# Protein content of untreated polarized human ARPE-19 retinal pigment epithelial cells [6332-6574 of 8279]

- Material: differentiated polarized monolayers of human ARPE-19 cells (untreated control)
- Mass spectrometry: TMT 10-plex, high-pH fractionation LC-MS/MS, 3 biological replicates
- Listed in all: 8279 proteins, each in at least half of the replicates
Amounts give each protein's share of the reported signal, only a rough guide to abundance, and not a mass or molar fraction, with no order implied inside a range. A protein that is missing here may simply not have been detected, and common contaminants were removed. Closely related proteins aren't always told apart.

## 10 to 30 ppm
{"Gene": "ABCB10", "Name": "ATP-binding cassette sub-family B member 10, mitochondrial"}
{"Gene": "ABCC5", "Name": "ATP-binding cassette sub-family C member 5"}
{"Gene": "ABTB3", "Name": "Ankyrin repeat- and BTB/POZ domain-containing protein 3"}
{"Gene": "ADNP2", "Name": "Activity-dependent neuroprotector homeobox protein 2"}
{"Gene": "AGAP1", "Name": "Arf-GAP with GTPase, ANK repeat and PH domain-containing protein 1"}
{"Gene": "AK6", "Name": "Adenylate kinase isoenzyme 6"}
{"Gene": "AP1AR", "Name": "AP-1 complex-associated regulatory protein"}
{"Gene": "ARHGEF26", "Name": "Rho guanine nucleotide exchange factor 26"}
{"Gene": "ARL2BP", "Name": "ADP-ribosylation factor-like protein 2-binding protein"}
{"Gene": "ATG101", "Name": "Autophagy-related protein 101"}
{"Gene": "ATG14", "Name": "Beclin 1-associated autophagy-related key regulator"}
{"Gene": "BAG1", "Name": "BAG family molecular chaperone regulator 1"}
{"Gene": "BLZF1", "Name": "Golgin-45"}
{"Gene": "BSCL2", "Name": "HCG2020143, isoform CRA_b"}
{"Gene": "C1orf50", "Name": "Uncharacterized protein C1orf50"}
{"Gene": "C2CD3", "Name": "C2 domain-containing protein 3"}
{"Gene": "C8orf33", "Name": "UPF0488 protein C8orf33"}
{"Gene": "CA13", "Name": "Carbonic anhydrase 13"}
{"Gene": "CCNC", "Name": "Cyclin-C"}
{"Gene": "CDC42EP3", "Name": "Cdc42 effector protein 3"}
{"Gene": "CMTR2", "Name": "Cap-specific mRNA (nucleoside-2'-O-)-methyltransferase 2"}
{"Gene": "CNKSR2", "Name": "Connector enhancer of kinase suppressor of ras 2"}
{"Gene": "CNTROB", "Name": "Centrobin"}
{"Gene": "COQ7", "Name": "NADPH-dependent 3-demethoxyubiquinone 3-hydroxylase, mitochondrial"}
{"Gene": "DCAF10", "Name": "DDB1- and CUL4-associated factor 10"}
{"Gene": "DHPS", "Name": "Deoxyhypusine synthase"}
{"Gene": "DSTYK", "Name": "Dual serine/threonine and tyrosine protein kinase"}
{"Gene": "ELF2", "Name": "ETS-related transcription factor Elf-2"}
{"Gene": "ENTPD5", "Name": "Nucleoside diphosphate phosphatase ENTPD5"}
{"Gene": "FAM133B", "Name": "Protein FAM133B"}
{"Gene": "FAM193A", "Name": "Protein FAM193A"}
{"Gene": "FGFR1OP2", "Name": "FGFR1 oncogene partner 2"}
{"Gene": "FHIP2B", "Name": "FHF complex subunit HOOK-interacting protein 2B"}
{"Gene": "GAB2", "Name": "GRB2-associated-binding protein 2"}
{"Gene": "GCAT", "Name": "2-amino-3-ketobutyrate coenzyme A ligase, mitochondrial"}
{"Gene": "GLDC", "Name": "Glycine dehydrogenase (decarboxylating), mitochondrial"}
{"Gene": "GNG7", "Name": "Guanine nucleotide-binding protein G(I)/G(S)/G(O) subunit gamma-7"}
{"Gene": "GRB10", "Name": "Growth factor receptor-bound protein 10"}
{"Gene": "H0YIV9", "Name": "Glutamyl-tRNA(Gln) amidotransferase subunit C, mitochondrial"}
{"Gene": "HELZ2", "Name": "3'-5' exoribonuclease HELZ2"}
{"Gene": "IFIT1", "Name": "Antiviral innate immune response effector IFIT1"}
{"Gene": "IFNGR1", "Name": "Interferon gamma receptor 1"}
{"Gene": "IKZF5", "Name": "Zinc finger protein Pegasus"}
{"Gene": "IL17RA", "Name": "Interleukin-17 receptor A"}
{"Gene": "INIP", "Name": "SOSS complex subunit C"}
{"Gene": "KDM5B", "Name": "Lysine-specific demethylase 5B"}
{"Gene": "KDM8", "Name": "Bifunctional peptidase and arginyl-hydroxylase JMJD5"}
{"Gene": "LRP1B", "Name": "Low-density lipoprotein receptor-related protein 1B"}
{"Gene": "LRRC42", "Name": "Leucine-rich repeat-containing protein 42"}
{"Gene": "LRRC8C", "Name": "Volume-regulated anion channel subunit LRRC8C"}
{"Gene": "LSM1", "Name": "U6 snRNA-associated Sm-like protein LSm1"}
{"Gene": "MANEAL", "Name": "Glycoprotein endo-alpha-1,2-mannosidase-like protein"}
{"Gene": "MAP3K11", "Name": "Mitogen-activated protein kinase kinase kinase 11"}
{"Gene": "MCRS1", "Name": "Microspherule protein 1"}
{"Gene": "MEGF6", "Name": "Multiple epidermal growth factor-like domains protein 6"}
{"Gene": "MMGT1", "Name": "ER membrane protein complex subunit 5"}
{"Gene": "MOSPD1", "Name": "Motile sperm domain-containing protein 1"}
{"Gene": "MRPL23", "Name": "39S ribosomal protein L23, mitochondrial"}
{"Gene": "MRPL52", "Name": "Large ribosomal subunit protein mL52"}
{"Gene": "MSL1", "Name": "Male-specific lethal 1 homolog"}
{"Gene": "MT-ND4", "Name": "NADH-ubiquinone oxidoreductase chain 4"}
{"Gene": "MT-ND5", "Name": "NADH-ubiquinone oxidoreductase chain 5"}
{"Gene": "MYO19", "Name": "Unconventional myosin-XIX"}
{"Gene": "MYO7A", "Name": "Unconventional myosin-VIIa"}
{"Gene": "NAA20", "Name": "N-alpha-acetyltransferase 20"}
{"Gene": "NAT1", "Name": "Arylamine N-acetyltransferase 1"}
{"Gene": "NCAPG2", "Name": "Condensin-2 complex subunit G2"}
{"Gene": "NDUFC1", "Name": "NADH dehydrogenase [ubiquinone] 1 subunit C1, mitochondrial"}
{"Gene": "NECTIN1", "Name": "Nectin-1"}
{"Gene": "NOVA2", "Name": "RNA-binding protein Nova-2"}
{"Gene": "NRF1", "Name": "Nuclear respiratory factor 1"}
{"Gene": "NUDT18", "Name": "8-oxo-dGDP phosphatase NUDT18"}
{"Gene": "PABIR1", "Name": "PPP2R1A-PPP2R2A-interacting phosphatase regulator 1"}
{"Gene": "PAN3", "Name": "PAN2-PAN3 deadenylation complex subunit PAN3"}
{"Gene": "PCDHGB6", "Name": "Protocadherin gamma-B6"}
{"Gene": "PDPN", "Name": "Podoplanin"}
{"Gene": "PLCG2", "Name": "1-phosphatidylinositol 4,5-bisphosphate phosphodiesterase gamma-2"}
{"Gene": "PLEKHA1", "Name": "Pleckstrin homology domain-containing family A member 1"}
{"Gene": "PLEKHA7", "Name": "Pleckstrin homology domain-containing family A member 7"}
{"Gene": "POLA2", "Name": "DNA polymerase alpha subunit B"}
{"Gene": "POLRMT", "Name": "DNA-directed RNA polymerase, mitochondrial"}
{"Gene": "POP7", "Name": "Ribonuclease P protein subunit p20"}
{"Gene": "PPP1R37", "Name": "Protein phosphatase 1 regulatory subunit 37"}
{"Gene": "PXDC1", "Name": "PX domain-containing protein 1"}
{"Gene": "RHOBTB3", "Name": "Rho-related BTB domain-containing protein 3"}
{"Gene": "RNF185", "Name": "E3 ubiquitin-protein ligase RNF185"}
{"Gene": "RNF24", "Name": "RING finger protein 24"}
{"Gene": "SEMA4C", "Name": "Semaphorin-4C"}
{"Gene": "SEPTIN3", "Name": "Neuronal-specific septin-3"}
{"Gene": "SFT2D3", "Name": "Vesicle transport protein SFT2C"}
{"Gene": "SGMS2", "Name": "Phosphatidylcholine:ceramide cholinephosphotransferase 2"}
{"Gene": "SGPP1", "Name": "Sphingosine-1-phosphate phosphatase 1"}
{"Gene": "SLC37A4", "Name": "Glucose-6-phosphate exchanger SLC37A4"}
{"Gene": "STOML1", "Name": "Stomatin-like protein 1"}
{"Gene": "TLCD4", "Name": "TLC domain-containing protein 4"}
{"Gene": "TMEM179B", "Name": "Transmembrane protein 179B"}
{"Gene": "TMEM223", "Name": "Transmembrane protein 223"}
{"Gene": "TMEM35B", "Name": "Transmembrane protein 35B"}
{"Gene": "TRHDE", "Name": "Thyrotropin-releasing hormone-degrading ectoenzyme"}
{"Gene": "TXNDC15", "Name": "Thioredoxin domain-containing protein 15"}
{"Gene": "UBP1", "Name": "Upstream-binding protein 1"}
{"Gene": "USF1", "Name": "Upstream stimulatory factor 1"}
{"Gene": "VPS13B", "Name": "Intermembrane lipid transfer protein VPS13B"}
{"Gene": "WDR73", "Name": "Integrator complex assembly factor WDR73"}
{"Gene": "ZBTB1", "Name": "Zinc finger and BTB domain-containing protein 1"}
{"Gene": "ZNRF2", "Name": "E3 ubiquitin-protein ligase ZNRF2"}

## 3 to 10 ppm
{"Gene": "ABCC10", "Description": "ATP-binding cassette sub-family C member 10"}
{"Gene": "AGPAT2", "Description": "1-acyl-sn-glycerol-3-phosphate acyltransferase beta"}
{"Gene": "AMDHD2", "Description": "N-acetylglucosamine-6-phosphate deacetylase"}
{"Gene": "ANKRD11", "Description": "Ankyrin repeat domain-containing protein 11"}
{"Gene": "APH1A", "Description": "Gamma-secretase subunit APH-1A"}
{"Gene": "BCL9", "Description": "B-cell CLL/lymphoma 9 protein"}
{"Gene": "BID", "Description": "BH3-interacting domain death agonist"}
{"Gene": "BLOC1S4", "Description": "Biogenesis of lysosome-related organelles complex 1 subunit 4"}
{"Gene": "CASP1", "Description": "Caspase-1"}
{"Gene": "CASTOR2", "Description": "Cytosolic arginine sensor for mTORC1 subunit 2"}
{"Gene": "CCBL1", "Description": "Cysteine conjugate-beta lyase cytoplasmic (Glutamine transaminase K, kyneurenine aminotransferase), isoform CRA_b"}
{"Gene": "CCDC82", "Description": "Coiled-coil domain-containing protein 82"}
{"Gene": "CDC34", "Description": "Ubiquitin-conjugating enzyme E2 R1"}
{"Gene": "CDYL2", "Description": "Chromodomain Y-like protein 2"}
{"Gene": "CENPH", "Description": "Centromere protein H"}
{"Gene": "CEP78", "Description": "Centrosomal protein of 78 kDa"}
{"Gene": "CIAO3", "Description": "Cytosolic iron-sulfur assembly component 3"}
{"Gene": "CLSTN2", "Description": "Calsyntenin-2"}
{"Gene": "CMTM4", "Description": "CKLF-like MARVEL transmembrane domain-containing protein 4"}
{"Gene": "CPE", "Description": "Carboxypeptidase E"}
{"Gene": "CSNK1D", "Description": "Casein kinase I isoform delta"}
{"Gene": "CTNND2", "Description": "Catenin delta-2"}
{"Gene": "CUEDC1", "Description": "CUE domain-containing protein 1"}
{"Gene": "CUL9", "Description": "Cullin-9"}
{"Gene": "DEFA1", "Description": "Neutrophil defensin 1"}
{"Gene": "DYNC1I1", "Description": "Cytoplasmic dynein 1 intermediate chain 1"}
{"Gene": "EIF5A2", "Description": "Eukaryotic translation initiation factor 5A-2"}
{"Gene": "EMC6", "Description": "ER membrane protein complex subunit 6"}
{"Gene": "EVC2", "Description": "Limbin"}
{"Gene": "EYA3", "Description": "Protein phosphatase EYA3"}
{"Gene": "F8A1", "Description": "40-kDa huntingtin-associated protein"}
{"Gene": "FAM8A1", "Description": "Protein FAM8A1"}
{"Gene": "FBXO32", "Description": "F-box only protein 32"}
{"Gene": "FCHSD1", "Description": "F-BAR and double SH3 domains protein 1"}
{"Gene": "FHOD3", "Description": "FH1/FH2 domain-containing protein 3"}
{"Gene": "FRAS1", "Description": "Extracellular matrix organizing protein FRAS1"}
{"Gene": "GID4", "Description": "Glucose-induced degradation protein 4 homolog"}
{"Gene": "GLRX", "Description": "Glutaredoxin-1"}
{"Gene": "GPATCH1", "Description": "G patch domain-containing protein 1"}
{"Gene": "GPRASP2", "Description": "G-protein coupled receptor-associated sorting protein 2"}
{"Gene": "GSPT2", "Description": "Eukaryotic peptide chain release factor GTP-binding subunit ERF3B"}
{"Gene": "HELLS", "Description": "Lymphoid-specific helicase"}
{"Gene": "HGSNAT", "Description": "Heparan-alpha-glucosaminide N-acetyltransferase"}
{"Gene": "HIVEP1", "Description": "Zinc finger protein 40"}
{"Gene": "HMMR", "Description": "Hyaluronan mediated motility receptor"}
{"Gene": "HPSE", "Description": "Heparanase"}
{"Gene": "ICMT", "Description": "Protein-S-isoprenylcysteine O-methyltransferase"}
{"Gene": "ING1", "Description": "Inhibitor of growth protein 1"}
{"Gene": "ING2", "Description": "Inhibitor of growth protein 2"}
{"Gene": "JUN", "Description": "Transcription factor Jun"}
{"Gene": "KANSL1", "Description": "KAT8 regulatory NSL complex subunit 1"}
{"Gene": "KAZN", "Description": "Kazrin"}
{"Gene": "KDELR1", "Description": "ER lumen protein-retaining receptor 1"}
{"Gene": "KMT2C", "Description": "Histone-lysine N-methyltransferase 2C"}
{"Gene": "LRIF1", "Description": "Ligand-dependent nuclear receptor-interacting factor 1"}
{"Gene": "LYSMD2", "Description": "LysM and putative peptidoglycan-binding domain-containing protein 2"}
{"Gene": "MAF1", "Description": "Repressor of RNA polymerase III transcription MAF1 homolog"}
{"Gene": "MAPT", "Description": "Microtubule-associated protein tau"}
{"Gene": "MCOLN1", "Description": "Mucolipin-1"}
{"Gene": "MED11", "Description": "Mediator of RNA polymerase II transcription subunit 11"}
{"Gene": "MELK", "Description": "Maternal embryonic leucine zipper kinase"}
{"Gene": "METTL25", "Description": "Probable methyltransferase-like protein 25"}
{"Gene": "MGAT5", "Description": "Alpha-1,6-mannosylglycoprotein 6-beta-N-acetylglucosaminyltransferase A"}
{"Gene": "MINDY1", "Description": "Ubiquitin carboxyl-terminal hydrolase MINDY-1"}
{"Gene": "mkl1", "Description": "MKL/myocardin-like protein 1"}
{"Gene": "MKLN1", "Description": "Muskelin"}
{"Gene": "MRFAP1", "Description": "MORF4 family-associated protein 1"}
{"Gene": "MRGBP", "Description": "MRG/MORF4L-binding protein"}
{"Gene": "MRPL42", "Description": "39S ribosomal protein L42, mitochondrial"}
{"Gene": "MT-ND2", "Description": "NADH-ubiquinone oxidoreductase chain 2"}
{"Gene": "MYSM1", "Description": "Deubiquitinase MYSM1"}
{"Gene": "NAA38", "Description": "N-alpha-acetyltransferase 38, NatC auxiliary subunit"}
{"Gene": "NDUFAF5", "Description": "Arginine-hydroxylase NDUFAF5, mitochondrial"}
{"Gene": "NOVA1", "Description": "RNA-binding protein Nova-1"}
{"Gene": "NR2C2AP", "Description": "Nuclear receptor 2C2-associated protein"}
{"Gene": "NSUN4", "Description": "5-cytosine rRNA methyltransferase NSUN4"}
{"Gene": "NTAN1", "Description": "Protein N-terminal asparagine amidohydrolase"}
{"Gene": "OARD1", "Description": "ADP-ribose glycohydrolase OARD1"}
{"Gene": "PAN2", "Description": "PAN2-PAN3 deadenylation complex catalytic subunit PAN2"}
{"Gene": "PCBD2", "Description": "Pterin-4-alpha-carbinolamine dehydratase 2"}
{"Gene": "PDCD2", "Description": "Programmed cell death protein 2"}
{"Gene": "PDZD11", "Description": "PDZ domain-containing protein 11"}
{"Gene": "PEX16", "Description": "Peroxisomal membrane protein PEX16"}
{"Gene": "PI4K2B", "Description": "Phosphatidylinositol 4-kinase type 2-beta"}
{"Gene": "PLEKHN1", "Description": "Pleckstrin homology domain-containing family N member 1"}
{"Gene": "PNPLA4", "Description": "Patatin-like phospholipase domain-containing protein 4"}
{"Gene": "POLR2I", "Description": "DNA-directed RNA polymerase II subunit RPB9"}
{"Gene": "PPP1R3E", "Description": "Protein phosphatase 1 regulatory subunit 3E"}
{"Gene": "PTGES", "Description": "Prostaglandin E synthase"}
{"Gene": "PUDP", "Description": "Pseudouridine-5'-phosphatase"}
{"Gene": "RAB3IP", "Description": "Rab-3A-interacting protein"}
{"Gene": "RAVER2", "Description": "Ribonucleoprotein PTB-binding 2"}
{"Gene": "REEP4", "Description": "Receptor expression-enhancing protein 4"}
{"Gene": "RGP1", "Description": "RAB6A-GEF complex partner protein 2"}
{"Gene": "RIC8B", "Description": "Synembryn-B"}
{"Gene": "RIOK1", "Description": "Serine/threonine-protein kinase RIO1"}
{"Gene": "RLIG1", "Description": "RNA ligase 1"}
{"Gene": "RNF121", "Description": "E3 ubiquitin ligase RNF121"}
{"Gene": "RNF126", "Description": "E3 ubiquitin-protein ligase RNF126"}
{"Gene": "RNF149", "Description": "E3 ubiquitin-protein ligase RNF149"}
{"Gene": "RREB1", "Description": "Ras-responsive element-binding protein 1"}
{"Gene": "RTN4IP1", "Description": "NAD(P)H oxidoreductase RTN4IP1, mitochondrial"}
{"Gene": "RXRA", "Description": "Retinoic acid receptor RXR-alpha"}
{"Gene": "SETD1B", "Description": "Histone-lysine N-methyltransferase SETD1B"}
{"Gene": "SIRT6", "Description": "NAD-dependent protein deacylase sirtuin-6"}
{"Gene": "SLC16A4", "Description": "Monocarboxylate transporter 5"}
{"Gene": "SLC1A1", "Description": "Excitatory amino acid transporter 3"}
{"Gene": "SLC35A2", "Description": "UDP-galactose translocator"}
{"Gene": "SLC38A7", "Description": "Sodium-coupled neutral amino acid transporter 7"}
{"Gene": "STS", "Description": "Steryl-sulfatase"}
{"Gene": "TCEA2", "Description": "Transcription elongation factor A protein 2"}
{"Gene": "TMEM231", "Description": "Transmembrane protein 231"}
{"Gene": "TMEM260", "Description": "Protein O-mannosyl-transferase TMEM260"}
{"Gene": "TRAF1", "Description": "TNF receptor-associated factor 1"}
{"Gene": "TRIM13", "Description": "E3 ubiquitin-protein ligase TRIM13"}
{"Gene": "TSPAN2", "Description": "Tetraspanin-2"}
{"Gene": "TTC33", "Description": "Tetratricopeptide repeat protein 33"}
{"Gene": "TTC9", "Description": "Tetratricopeptide repeat protein 9A"}
{"Gene": "TXNDC16", "Description": "Thioredoxin domain-containing protein 16"}
{"Gene": "UAP1L1", "Description": "UDP-N-acetylhexosamine pyrophosphorylase-like protein 1"}
{"Gene": "UBE2G1", "Description": "Ubiquitin-conjugating enzyme E2 G1"}
{"Gene": "UBIAD1", "Description": "UbiA prenyltransferase domain-containing protein 1"}
{"Gene": "UBN2", "Description": "Ubinuclein-2"}
{"Gene": "UBTD1", "Description": "Ubiquitin domain-containing protein 1"}
{"Gene": "ULBP3", "Description": "UL16-binding protein 3"}
{"Gene": "USP20", "Description": "Ubiquitin carboxyl-terminal hydrolase 20"}
{"Gene": "VGLL4", "Description": "Transcription cofactor vestigial-like protein 4"}
{"Gene": "VHL", "Description": "von Hippel-Lindau disease tumor suppressor"}
{"Gene": "WNT5A", "Description": "Protein Wnt-5a"}
{"Gene": "ZBTB7A", "Description": "Zinc finger and BTB domain-containing protein 7A"}
{"Gene": "ZDHHC3", "Description": "Palmitoyltransferase ZDHHC3"}
{"Gene": "ZDHHC8", "Description": "Palmitoyltransferase ZDHHC8"}
{"Gene": "ZFAND1", "Description": "AN1-type zinc finger protein 1"}
{"Gene": "ZNF280C", "Description": "Zinc finger protein 280C"}
{"Gene": "ZNF48", "Description": "Zinc finger protein 48"}
{"Gene": "ZNF845", "Description": "Zinc finger protein 845"}
{"Gene": "ZSCAN18", "Description": "Zinc finger and SCAN domain-containing protein 18"}